# Protein content of leaves from hydroponically grown wheat seedlings (Triticum aestivum, cultivar Leningradskaya 6) (rows 1–341 of 4096)

Seedlings of the early-maturing spring wheat cultivar Leningradskaya 6 were grown hydroponically in Hoagland nutrient solution under a 16-hour photoperiod. These are the untreated control plants from a simulated drought experiment. Leaves were harvested after eight days, and their proteins were phenol-extracted, digested and measured by isobaric-tag (iTRAQ) mass spectrometry.

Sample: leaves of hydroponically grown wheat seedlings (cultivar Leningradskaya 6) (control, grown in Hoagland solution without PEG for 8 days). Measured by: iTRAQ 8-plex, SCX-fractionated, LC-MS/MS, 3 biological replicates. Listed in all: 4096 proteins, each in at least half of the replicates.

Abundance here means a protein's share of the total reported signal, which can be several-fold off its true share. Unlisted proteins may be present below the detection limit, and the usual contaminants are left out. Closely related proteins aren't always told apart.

| rank | gene | protein name | amount (%) |
| --- | --- | --- | --- |
| 1 | rbcS | Ribulose bisphosphate carboxylase small subunit chloroplastic | 3 |
| 2 | LOC100049048 | Oxygen-evolving enhancer protein 3, chloroplastic | 2.2 |
| 3 | CAMPLR22A2D_LOCUS2512 | Genome assembly chromosome: II | 1.3 |
| 4 | LOC123137329 | Elongation factor Tu | 1 |
| 5 | LOC123096060 | Serine hydroxymethyltransferase | 0.95 |
| 6 | LOC123110281 | NAD-dependent epimerase/dehydratase domain-containing protein | 0.95 |
| 7 | LOC123123353 | Photosystem I reaction center subunit II chloroplastic | 0.87 |
| 8 | rbcL | Ribulose bisphosphate carboxylase large chain | 0.78 |
| 9 | psaA | Photosystem I P700 chlorophyll a apoprotein A1 | 0.75 |
| 10 | P26302 | Phosphoribulokinase, chloroplastic | 0.72 |
| 11 | LOC123046778 | Aminomethyltransferase | 0.71 |
| 12 | LOC123135337 | Glycerate dehydrogenase | 0.7 |
| 13 | TRAES_3BF026200060CFD_c1 | Carbonic anhydrase | 0.64 |
| 14 | CAMPLR22A2D_LOCUS2439 | Genome assembly chromosome: II | 0.61 |
| 15 | CAMPLR22A2D_LOCUS2587 | alanine transaminase | 0.61 |
| 16 | LOC123163926 | ATP-dependent RNA helicase | 0.56 |
| 17 | LOC123096214 | Chlorophyll a-b binding protein chloroplastic | 0.56 |
| 18 | LOC123044694 | F-ATPase gamma subunit | 0.53 |
| 19 | LOC123180528 | 40S ribosomal protein S4 | 0.53 |
| 20 | petA | Cytochrome f | 0.52 |
| 21 | CAMPLR22A2D_LOCUS3228 | Chlorophyll a-b binding protein chloroplastic | 0.48 |
| 22 | LOC123163796 | RRM domain-containing protein | 0.48 |
| 23 | psaB | Photosystem I P700 chlorophyll a apoprotein A2 | 0.47 |
| 24 | PRX1 | Peroxiredoxin Q, chloroplastic | 0.46 |
| 25 | LOC123105238 | Photosystem I reaction center subunit III | 0.44 |
| 26 | LOC123165837 | Histidine kinase/HSP90-like ATPase domain-containing protein | 0.43 |
| 27 | LOC123188195 | Ribosome-recycling factor chloroplastic | 0.43 |
| 28 | atpF | ATP synthase subunit b, chloroplastic | 0.42 |
| 29 | LOC123044949 | (S)-2-hydroxy-acid oxidase | 0.41 |
| 30 | LOC123085699 | S1 motif domain-containing protein | 0.41 |
| 31 | LOC123155556 | alanine--glyoxylate transaminase | 0.4 |
| 32 | LOC123136719 | Chlorophyll a-b binding protein chloroplastic | 0.4 |
| 33 | LOC123161889 | Photosystem II stability/assembly factor | 0.36 |
| 34 | TRAES_3BF067800160CFD_c1 | Cysteine synthase | 0.34 |
| 35 | LOC123130973 | Ribosomal protein | 0.34 |
| 36 | LOC123104746 | UTP--glucose-1-phosphate uridylyltransferase | 0.34 |
| 37 | LOC123092943 | Ribosomal protein L18e/L15P domain-containing protein | 0.33 |
| 38 | LOC543109 | Malate dehydrogenase | 0.32 |
| 39 | LOC123079870 | fructose-bisphosphatase | 0.32 |
| 40 | petC | Cytochrome b6-f complex iron-sulfur subunit, chloroplastic | 0.31 |
| 41 | psbD | Photosystem II D2 protein | 0.31 |
| 42 | psbC | Photosystem II CP43 reaction center protein | 0.3 |
| 43 | LOC123093770 | 50S ribosomal protein L11 chloroplastic | 0.29 |
| 44 | LOC123138239 | geranylgeranyl diphosphate reductase | 0.28 |
| 45 | A0A3B6RIZ4 | NmrA-like domain-containing protein | 0.28 |
| 46 | CyP2 | Peptidyl-prolyl cis-trans isomerase | 0.27 |
| 47 | LOC123078726 | 50S ribosomal protein L12 chloroplastic | 0.27 |
| 48 | LOC543448 | Photosystem II 10 kDa polypeptide chloroplastic | 0.27 |
| 49 | LOC123068639 | Chlorophyll a-b binding protein chloroplastic | 0.27 |
| 50 | LOC123088670 | Plastocyanin | 0.27 |
| 51 | LOC123144854 | Succinate--CoA ligase | 0.26 |
| 52 | A0A3B6A1F1 | Acetohydroxy-acid reductoisomerase | 0.26 |
| 53 | LOC123104562 | Chlorophyll a-b binding protein chloroplastic | 0.26 |
| 54 | P62785 | Histone H4 variant TH011 | 0.26 |
| 55 | CAMPLR22A2D_LOCUS2925 | ATP synthase subunit d mitochondrial | 0.26 |
| 56 | CAMPLR22A2D_LOCUS3486 | Genome assembly chromosome: II | 0.25 |
| 57 | LOC100415882 | Glyceraldehyde-3-phosphate dehydrogenase | 0.24 |
| 58 | LOC123188262 | Chlorophyll a-b binding protein chloroplastic | 0.24 |
| 59 | LOC123189229 | Dihydrolipoyl dehydrogenase | 0.23 |
| 60 | LOC123113146 | RRM domain-containing protein | 0.23 |
| 61 | TEF1 | Elongation factor 1-alpha | 0.23 |
| 62 | LOC123104159 | peptidylprolyl isomerase | 0.23 |
| 63 | LOC123098360 | Uncharacterized protein | 0.23 |
| 64 | rps18 | Small ribosomal subunit protein bS18c | 0.22 |
| 65 | LOC543174 | Ribosomal protein S13/S15 N-terminal domain-containing protein | 0.22 |
| 66 | LOC123102523 | Ribosomal protein L2 C-terminal domain-containing protein | 0.21 |
| 67 | atpB | ATP synthase subunit beta, chloroplastic | 0.21 |
| 68 | psbH | Photosystem II reaction center protein H | 0.21 |
| 69 | LOC123145507 | Photosystem I reaction center subunit VI chloroplastic | 0.21 |
| 70 | psbA | Photosystem II protein D1 | 0.21 |
| 71 | rps19-A | Small ribosomal subunit protein uS19c | 0.2 |
| 72 | LOC123128248 | Nucleoside diphosphate kinase | 0.2 |
| 73 | LOC123046457 | 40S ribosomal protein S11 N-terminal domain-containing protein | 0.2 |
| 74 | LOC123149683 | GST N-terminal domain-containing protein | 0.19 |
| 75 | LOC123164936 | Mg-protoporphyrin IX chelatase | 0.19 |
| 76 | rps2 | Small ribosomal subunit protein uS2c | 0.19 |
| 77 | LOC123052378 | PPIase cyclophilin-type domain-containing protein | 0.19 |
| 78 | LOC123087230 | Ribonuclease | 0.19 |
| 79 | LOC123085784 | Photosystem II repair protein PSB27-H1 chloroplastic | 0.19 |
| 80 | LOC123063182 | transaldolase | 0.19 |
| 81 | LOC543315 | Profilin | 0.19 |
| 82 | LOC123119305 | Lipoxygenase | 0.18 |
| 83 | PETF | Ferredoxin, chloroplastic | 0.18 |
| 84 | LOC123143690 | 50S ribosomal protein L3 chloroplastic | 0.18 |
| 85 | LOC123131748 | Uncharacterized protein | 0.18 |
| 86 | A0A3B6PLE4 | Isopropylmalate dehydrogenase-like domain-containing protein | 0.18 |
| 87 | Q9ZP21 | Thioredoxin M-type, chloroplastic | 0.18 |
| 88 | rps4 | Small ribosomal subunit protein uS4c | 0.18 |
| 89 | LOC123051366 | L-ascorbate peroxidase | 0.17 |
| 90 | rps7-A | Small ribosomal subunit protein uS7cz/uS7cy | 0.17 |
| 91 | LOC123183216 | Malate dehydrogenase | 0.17 |
| 92 | LTP3 | Probable non-specific lipid-transfer protein 3 | 0.17 |
| 93 | LOC123093165 | Uncharacterized protein | 0.17 |
| 94 | TRAES_3BF117500090CFD_c1 | 30S ribosomal protein S8 chloroplastic | 0.16 |
| 95 | LOC123043755 | Photosystem I reaction center subunit N chloroplastic | 0.16 |
| 96 | LOC123103374 | 40S ribosomal protein S19 | 0.16 |
| 97 | LOC123061845 | Uncharacterized protein | 0.16 |
| 98 | LOC123090813 | 30S ribosomal protein S13 chloroplastic | 0.16 |
| 99 | pdil4-1 | Protein disulfide isomerase family protein 4-1 | 0.16 |
| 100 | LOC123043884 | Thioredoxin reductase | 0.16 |
| 101 | A0A3B6RH69 | Chlorophyll a-b binding protein chloroplastic | 0.16 |
| 102 | LOC123169837 | 60S acidic ribosomal protein P0 | 0.16 |
| 103 | LOC123045005 | PSI-K | 0.16 |
| 104 | LOC123097883 | UDP-glucuronate decarboxylase | 0.15 |
| 105 | LOC123079012 | 50S ribosomal protein L13 chloroplastic | 0.15 |
| 106 | 14R2 | 14-3-3 protein | 0.15 |
| 107 | LOC123146936 | PDZ domain-containing protein | 0.15 |
| 108 | LOC123155639 | ACT domain-containing protein ACR | 0.15 |
| 109 | LOC123189218 | Plectin/S10 N-terminal domain-containing protein | 0.15 |
| 110 | LOC123188429 | Uncharacterized protein | 0.15 |
| 111 | LOC123105606 | Methylenetetrahydrofolate reductase | 0.15 |
| 112 | SOD3.1 | Superoxide dismutase | 0.15 |
| 113 | LOC123046022 | Remorin C-terminal domain-containing protein | 0.15 |
| 114 | LOC123103025 | Pyruvate kinase | 0.15 |
| 115 | LOC123044021 | ATP synthase subunit gamma | 0.15 |
| 116 | LOC123144416 | 50S ribosomal protein L21 chloroplastic | 0.15 |
| 117 | A0A3B6I211 | 40S ribosomal protein S25 | 0.15 |
| 118 | LOC543356 | Malate dehydrogenase | 0.15 |
| 119 | GAPN | NADP-dependent glyceraldehyde-3-phosphate dehydrogenase | 0.15 |
| 120 | LOC123148109 | lactoylglutathione lyase | 0.14 |
| 121 | LOC123123574 | 50S ribosomal protein L18 chloroplastic | 0.14 |
| 122 | A0A3B6AZG5 | PdxS/SNZ N-terminal domain-containing protein | 0.14 |
| 123 | LOC123102612 | Nucleoside diphosphate kinase | 0.14 |
| 124 | rps3 | Small ribosomal subunit protein uS3c | 0.14 |
| 125 | LOC123111103 | alanine transaminase | 0.14 |
| 126 | LOC123188481 | Ribosomal protein L15 | 0.14 |
| 127 | LOC123061175 | ATP citrate synthase | 0.14 |
| 128 | LOC123041764 | 60S ribosomal protein L11 | 0.14 |
| 129 | LOC123189664 | Ribosomal protein L23/L25 N-terminal domain-containing protein | 0.14 |
| 130 | LOC123054194 | NAD-dependent epimerase/dehydratase domain-containing protein | 0.14 |
| 131 | LOC123121683 | Chlorophyll a-b binding protein chloroplastic | 0.14 |
| 132 | LOC123122308 | Pantothenate kinase 2 | 0.14 |
| 133 | P27806 | Histone H1 | 0.14 |
| 134 | LOC123168039 | Amine oxidase domain-containing protein | 0.14 |
| 135 | LOC123158430 | DUF642 domain-containing protein | 0.14 |
| 136 | LOC123085453 | Heat shock cognate 70 kDa protein | 0.14 |
| 137 | ha1 | Plasma membrane ATPase | 0.14 |
| 138 | LOC123114079 | Dihydrolipoyl dehydrogenase | 0.13 |
| 139 | LOC543299 | Glucose-1-phosphate adenylyltransferase | 0.13 |
| 140 | LOC123139393 | Proliferating cell nuclear antigen | 0.13 |
| 141 | LOC123165221 | Plastocyanin | 0.13 |
| 142 | LOC123187908 | Phospho-2-dehydro-3-deoxyheptonate aldolase | 0.13 |
| 143 | A0A3B6PKC4 | Citrate synthase | 0.13 |
| 144 | LOC123098662 | Proteasome subunit alpha type | 0.13 |
| 145 | LOC123120301 | 2-isopropylmalate synthase | 0.13 |
| 146 | LOC100037551 | Oryzain alpha chain | 0.13 |
| 147 | LOC123068809 | 50S ribosomal protein L12 chloroplastic | 0.13 |
| 148 | A0A3B5YU79 | CBM20 domain-containing protein | 0.13 |
| 149 | LOC542817 | Uncharacterized protein | 0.12 |
| 150 | LOC123098569 | Ribulose-phosphate 3-epimerase | 0.12 |
| 151 | LOC543264 | Polyadenylate-binding protein | 0.12 |
| 152 | LOC123105607 | 50S ribosomal protein L17 chloroplastic | 0.12 |
| 153 | LOC123166895 | peptidylprolyl isomerase | 0.12 |
| 154 | Ran1-2 | GTP-binding nuclear protein | 0.12 |
| 155 | LOC123104110 | Photosystem I reaction center subunit V chloroplastic | 0.12 |
| 156 | CAMPLR22A2D_LOCUS2580 | Eukaryotic translation initiation factor 5A | 0.12 |
| 157 | psbB | Photosystem II CP47 reaction center protein | 0.12 |
| 158 | LOC123122343 | Triosephosphate isomerase chloroplastic | 0.12 |
| 159 | A0A3B6GKQ2 | Non-specific lipid-transfer protein | 0.12 |
| 160 | LOC123150058 | Nucleoside diphosphate kinase | 0.11 |
| 161 | rpl22 | Large ribosomal subunit protein uL22c | 0.11 |
| 162 | LOC123157715 | peptidylprolyl isomerase | 0.11 |
| 163 | atpA | ATP synthase subunit alpha, chloroplastic | 0.11 |
| 164 | LOC123104315 | Proteasome subunit alpha type | 0.11 |
| 165 | A0A3B5ZTA9 | 30S ribosomal protein S15 chloroplastic | 0.11 |
| 166 | LOC123121084 | ACT domain-containing protein | 0.11 |
| 167 | TRAES_3BF117100180CFD_c1 | phosphoenolpyruvate carboxylase | 0.11 |
| 168 | A0A3B6KP84 | Cytochrome b-c1 complex subunit 7 | 0.11 |
| 169 | LOC123166869 | Proteasome subunit beta | 0.11 |
| 170 | LOC123145538 | Pyruvate dehydrogenase E1 component subunit alpha | 0.1 |
| 171 | petB | Cytochrome b6 | 0.1 |
| 172 | CAMPLR22A2D_LOCUS1333 | Genome assembly chromosome: II | 0.1 |
| 173 | THI1 | Thiamine thiazole synthase chloroplastic | 0.1 |
| 174 | LOC123113697 | Eukaryotic translation initiation factor 3 subunit B | 0.1 |
| 175 | LOC101290669 | Eukaryotic translation initiation factor 3 subunit I | 0.1 |
| 176 | TRAES_3BF059200050CFD_c1 | Phosphoribulokinase/uridine kinase domain-containing protein | 0.1 |
| 177 | LOC123102535 | ATP citrate synthase | 0.1 |
| 178 | LOC123154930 | Superoxide dismutase | 0.1 |
| 179 | A0A3B6MYC3 | Succinate dehydrogenase [ubiquinone] flavoprotein subunit mitochondrial | 0.1 |
| 180 | TRAES_3BF045700010CFD_c1 | AAA+ ATPase domain-containing protein | 0.099 |
| 181 | CAMPLR22A2D_LOCUS1931 | Chlorophyll a-b binding protein chloroplastic | 0.099 |
| 182 | LOC100415839 | Heat shock 70 kDa protein mitochondrial | 0.098 |
| 183 | LOC123156051 | KOW domain-containing protein | 0.098 |
| 184 | TypA1 | Tyrosine phosphorylation protein A | 0.098 |
| 185 | A0A3B6LVM9 | RNA helicase | 0.097 |
| 186 | LOC123182264 | 60S ribosomal protein L36 | 0.097 |
| 187 | rpl14 | Large ribosomal subunit protein uL14c | 0.097 |
| 188 | ndhH | NAD(P)H-quinone oxidoreductase subunit H, chloroplastic | 0.097 |
| 189 | LOC123098850 | Glyceraldehyde-3-phosphate dehydrogenase | 0.096 |
| 190 | LOC123096534 | 40S ribosomal protein S16 | 0.096 |
| 191 | LOC123164926 | Carbohydrate kinase PfkB domain-containing protein | 0.096 |
| 192 | LOC123079556 | phosphoglycerate mutase (2 3-diphosphoglycerate-independent) | 0.096 |
| 193 | LOC123063146 | 50S ribosomal protein L27 chloroplastic | 0.096 |
| 194 | LOC123113899 | Mg-protoporphyrin IX chelatase | 0.095 |
| 195 | LOC123191042 | Pyruvate kinase | 0.095 |
| 196 | A0A3B6LJ30 | ACT domain-containing protein ACR | 0.095 |
| 197 | LOC123112790 | Probable 6-phosphogluconolactonase | 0.094 |
| 198 | LOC123068145 | 1-deoxy-D-xylulose-5-phosphate reductoisomerase | 0.094 |
| 199 | LOC123123770 | S1 motif domain-containing protein | 0.094 |
| 200 | LOC123143225 | DUF1995 domain-containing protein | 0.092 |
| 201 | LOC123146121 | S-(hydroxymethyl)glutathione dehydrogenase | 0.092 |
| 202 | LOC123098181 | Allene oxide synthase | 0.092 |
| 203 | LOC123046970 | Serine hydroxymethyltransferase | 0.09 |
| 204 | A0A3B6PFK2 | NADP-dependent oxidoreductase domain-containing protein | 0.09 |
| 205 | psaC | Photosystem I iron-sulfur center | 0.089 |
| 206 | LOC123151337 | Glutathione peroxidase | 0.089 |
| 207 | LOC123113181 | Ribosomal protein L5 eukaryotic C-terminal domain-containing protein | 0.089 |
| 208 | LOC123088498 | Ferredoxin--NADP reductase chloroplastic | 0.089 |
| 209 | rpl16 | Large ribosomal subunit protein uL16c | 0.089 |
| 210 | LOC123188474 | peptidylprolyl isomerase | 0.089 |
| 211 | rpl20 | Large ribosomal subunit protein bL20c | 0.089 |
| 212 | CAMPLR22A2D_LOCUS2245 | asparagine--tRNA ligase | 0.089 |
| 213 | PFP-BETA | Pyrophosphate--fructose 6-phosphate 1-phosphotransferase subunit beta | 0.088 |
| 214 | A0A3B6B623 | D-3-phosphoglycerate dehydrogenase | 0.087 |
| 215 | LOC123159518 | Uncharacterized protein | 0.087 |
| 216 | A0A3B6ILZ0 | 4-hydroxy-3-methylbut-2-enyl diphosphate reductase | 0.086 |
| 217 | rps14 | Small ribosomal subunit protein uS14c | 0.086 |
| 218 | LOC123055295 | Glutathione peroxidase | 0.085 |
| 219 | LOC123057458 | Peptidyl-prolyl cis-trans isomerase | 0.085 |
| 220 | LOC123165471 | Uncharacterized protein | 0.085 |
| 221 | LOC123092417 | 40S ribosomal protein S7 | 0.085 |
| 222 | LOC123182954 | ATP synthase subunit beta | 0.085 |
| 223 | LOC123097526 | fumarate hydratase | 0.085 |
| 224 | LOC123043867 | Peptidase A1 domain-containing protein | 0.084 |
| 225 | LOC123166843 | NADH dehydrogenase [ubiquinone] 1 beta subcomplex subunit 9 | 0.084 |
| 226 | LOC123070729 | Proteasome subunit alpha type | 0.084 |
| 227 | A0A3B5ZZG7 | 6-phosphogluconate dehydrogenase decarboxylating | 0.084 |
| 228 | LOC123045916 | PsbP C-terminal domain-containing protein | 0.083 |
| 229 | LOC123114022 | Uncharacterized protein | 0.083 |
| 230 | TAA_ctg0954b.00420.1 | Eukaryotic translation initiation factor 3 subunit A | 0.083 |
| 231 | LOC123183165 | Aspartic proteinase | 0.082 |
| 232 | LOC123128356 | ATP synthase delta chain chloroplastic | 0.082 |
| 233 | LOC123119833 | Phenylalanyl-tRNA synthetase | 0.082 |
| 234 | LOC123165559 | Formate dehydrogenase mitochondrial | 0.081 |
| 235 | LOC123135422 | Nitrate reductase | 0.081 |
| 236 | LOC123150314 | Glycosyltransferase | 0.081 |
| 237 | LOC123045605 | Zeaxanthin epoxidase chloroplastic | 0.081 |
| 238 | LOC123189284 | STI1 domain-containing protein | 0.081 |
| 239 | LOC123113439 | Thioredoxin domain-containing protein | 0.08 |
| 240 | LOC123165042 | AAA+ ATPase domain-containing protein | 0.079 |
| 241 | LOC123044441 | Succinate--CoA ligase | 0.078 |
| 242 | LOC123132344 | T-complex protein 1 subunit eta | 0.078 |
| 243 | rpl23 | 50S ribosomal protein L23 chloroplastic | 0.078 |
| 244 | LOC123145807 | Ribosomal protein L35A | 0.078 |
| 245 | LOC123068466 | Non-specific lipid-transfer protein | 0.077 |
| 246 | LOC123038636 | asparagine--tRNA ligase | 0.077 |
| 247 | LOC123121400 | phosphopyruvate hydratase | 0.077 |
| 248 | CAMPLR22A2D_LOCUS710 | Genome assembly chromosome: II | 0.077 |
| 249 | LOC123097880 | RRM domain-containing protein | 0.077 |
| 250 | psbE | Cytochrome b559 subunit alpha | 0.076 |
| 251 | LOC123147902 | T-complex protein 1 subunit gamma | 0.076 |
| 252 | LOC123169153 | Rubredoxin-like domain-containing protein | 0.076 |
| 253 | LOC123123224 | Lysine--tRNA ligase | 0.076 |
| 254 | LOC100682428 | Calreticulin | 0.076 |
| 255 | eIF3g | Eukaryotic translation initiation factor 3 subunit G | 0.076 |
| 256 | LOC123060737 | Uncharacterized protein | 0.076 |
| 257 | LOC123189087 | Clp R domain-containing protein | 0.075 |
| 258 | LOC123128267 | peptide-methionine (S)-S-oxide reductase | 0.075 |
| 259 | LOC123095779 | Proteasome subunit beta | 0.075 |
| 260 | A0A3B6C1F7 | Glutamine amidotransferase type-2 domain-containing protein | 0.075 |
| 261 | LOC123092615 | Bacterial surface antigen (D15) domain-containing protein | 0.074 |
| 262 | LOC123146178 | NADP-dependent oxidoreductase domain-containing protein | 0.074 |
| 263 | LOC123182633 | protein-synthesizing GTPase | 0.074 |
| 264 | LOC123075785 | NAD(P)H-quinone oxidoreductase subunit O chloroplastic | 0.074 |
| 265 | A0A3B6IVJ1 | Peptidase A1 domain-containing protein | 0.073 |
| 266 | LOC123105663 | ADF-H domain-containing protein | 0.073 |
| 267 | LOC123119218 | 5-methyltetrahydropteroyltriglutamate--homocysteine S-methyltransferase | 0.073 |
| 268 | A0A3B5YUN8 | Malic enzyme | 0.072 |
| 269 | LOC123102726 | 30S ribosomal protein S4 chloroplastic | 0.072 |
| 270 | rps8 | Small ribosomal subunit protein uS8c | 0.072 |
| 271 | LOC123113726 | H15 domain-containing protein | 0.072 |
| 272 | A0A3B6QL57 | Nucleoprotein TPR/MLP1 domain-containing protein | 0.072 |
| 273 | LOC123151167 | Chlorophyll a-b binding protein chloroplastic | 0.072 |
| 274 | LOC123061055 | Glutaredoxin-dependent peroxiredoxin | 0.071 |
| 275 | LOC123039953 | Ribosomal protein L10e/L16 domain-containing protein | 0.071 |
| 276 | LOC123189260 | Ultraviolet-B receptor UVR8 | 0.071 |
| 277 | LOC123189063 | oxoglutarate dehydrogenase (succinyl-transferring) | 0.071 |
| 278 | A0A3B5ZQ97 | methenyltetrahydrofolate cyclohydrolase | 0.071 |
| 279 | LOC123145464 | ATP synthase delta chain chloroplastic | 0.07 |
| 280 | LOC123128116 | Uncharacterized protein | 0.07 |
| 281 | LOC123095883 | Dynamin-related protein 1C | 0.069 |
| 282 | LOC123093020 | Fibronectin type III-like domain-containing protein | 0.069 |
| 283 | LOC123113028 | Cupin type-1 domain-containing protein | 0.069 |
| 284 | LOC123180500 | Fe2OG dioxygenase domain-containing protein | 0.068 |
| 285 | LOC123148234 | Fructose-bisphosphate aldolase | 0.068 |
| 286 | LOC123078196 | magnesium-protoporphyrin IX monomethyl ester (oxidative) cyclase | 0.068 |
| 287 | LOC123188091 | Importin N-terminal domain-containing protein | 0.068 |
| 288 | LOC123060647 | SOUL heme-binding protein | 0.068 |
| 289 | LOC123051322 | Germin-like protein | 0.068 |
| 290 | LOC123123931 | PGR5-like protein 1A chloroplastic | 0.068 |
| 291 | LOC123135356 | STI1 domain-containing protein | 0.068 |
| 292 | LOC123069359 | Nucleoside phosphorylase domain-containing protein | 0.068 |
| 293 | A0A341P0J7 | Ribosomal protein L18e/L15P domain-containing protein | 0.067 |
| 294 | CAMPLR22A2D_LOCUS3604 | Polyadenylate-binding protein | 0.067 |
| 295 | LOC123042671 | Histone H2A | 0.067 |
| 296 | LOC123182668 | BAHD acyltransferase DCR | 0.067 |
| 297 | LOC123105612 | 40S ribosomal protein S26 | 0.066 |
| 298 | LOC123096716 | PdxS/SNZ N-terminal domain-containing protein | 0.066 |
| 299 | LOC543419 | 1 4-alpha-glucan branching enzyme | 0.066 |
| 300 | LOC123091653 | Cyanobacterial aminoacyl-tRNA synthetase CAAD domain-containing protein | 0.066 |
| 301 | LOC123123848 | PCI domain-containing protein | 0.066 |
| 302 | LOC123091533 | Elongation factor P | 0.066 |
| 303 | LOC123072515 | HP domain-containing protein | 0.066 |
| 304 | LOC123114473 | RuBisCO large subunit-binding protein subunit alpha chloroplastic | 0.066 |
| 305 | LOC123095671 | ThiC-associated domain-containing protein | 0.065 |
| 306 | LOC123097408 | W2 domain-containing protein | 0.064 |
| 307 | LOC543355 | Glycine cleavage system H protein | 0.064 |
| 308 | LOC123132624 | Inositol-1-monophosphatase | 0.064 |
| 309 | Pr-1-4 | Pathogenesis-related protein 1 | 0.064 |
| 310 | LOC123078601 | Uroporphyrinogen decarboxylase | 0.064 |
| 311 | LOC123111263 | serine--tRNA ligase | 0.064 |
| 312 | LOC123111568 | Uncharacterized protein | 0.064 |
| 313 | TRAES_3BF074200070CFD_c1 | Transcription factor Pur-alpha 1 | 0.064 |
| 314 | LOC123102510 | Uncharacterized protein | 0.064 |
| 315 | LOC123105301 | Ferredoxin--NADP reductase chloroplastic | 0.063 |
| 316 | LOC123182113 | NmrA-like domain-containing protein | 0.063 |
| 317 | FBA5 | Fructose-bisphosphate aldolase | 0.063 |
| 318 | LOC123060376 | KH type-2 domain-containing protein | 0.063 |
| 319 | LOC123045572 | (S)-ureidoglycine aminohydrolase cupin domain-containing protein | 0.063 |
| 320 | CAMPLR22A2D_LOCUS630 | Genome assembly chromosome: II | 0.063 |
| 321 | LOC123139951 | K Homology domain-containing protein | 0.063 |
| 322 | LOC123103126 | 40S ribosomal protein S16 | 0.063 |
| 323 | LOC123143616 | Proteasome subunit alpha type | 0.063 |
| 324 | LOC123137013 | K Homology domain-containing protein | 0.063 |
| 325 | P46285 | Sedoheptulose-1,7-bisphosphatase, chloroplastic | 0.063 |
| 326 | CAMPLR22A2D_LOCUS4984 | Ribulose bisphosphate carboxylase/oxygenase activase chloroplastic | 0.062 |
| 327 | LOC123143372 | Eukaryotic translation initiation factor 3 subunit J | 0.062 |
| 328 | LOC123165829 | PPIase cyclophilin-type domain-containing protein | 0.062 |
| 329 | LOC123151765 | Sulfite oxidase | 0.062 |
| 330 | TRAES_3BF073600070CFD_c1 | Chlororespiratory reduction 41 | 0.062 |
| 331 | XIPI | Xylanase inhibitor protein 1 | 0.062 |
| 332 | A0A3B5Y185 | CHL-CPN10 | 0.062 |
| 333 | CAMPLR22A2D_LOCUS2180 | protein-serine/threonine phosphatase | 0.061 |
| 334 | LOC123098683 | Eukaryotic translation initiation factor 3 subunit K | 0.061 |
| 335 | LOC123112785 | Rhodanese domain-containing protein | 0.061 |
| 336 | LOC123121047 | GrpE protein homolog | 0.061 |
| 337 | LOC123127898 | Aconitase A/isopropylmalate dehydratase small subunit swivel domain-containing protein | 0.061 |
| 338 | A0A3B6KDA0 | Protoporphyrinogen oxidase | 0.061 |
| 339 | LOC123044554 | Chlorophyll a-b binding protein chloroplastic | 0.061 |
| 340 | LOC123181518 | ATP-dependent Clp protease proteolytic subunit | 0.061 |
| 341 | LOC123161294 | PsbP C-terminal domain-containing protein | 0.061 |

Photosynthetic machinery leads the list: the Rubisco small subunit, oxygen-evolving enhancer protein 3, photosystem I subunits, phosphoribulokinase, chlorophyll a-b binding proteins and cytochrome f. Photorespiratory enzymes also rank high, including serine hydroxymethyltransferase, aminomethyltransferase of the glycine cleavage system, glycolate oxidase, glycerate dehydrogenase and alanine-glyoxylate transaminase, as expected for a C3 leaf.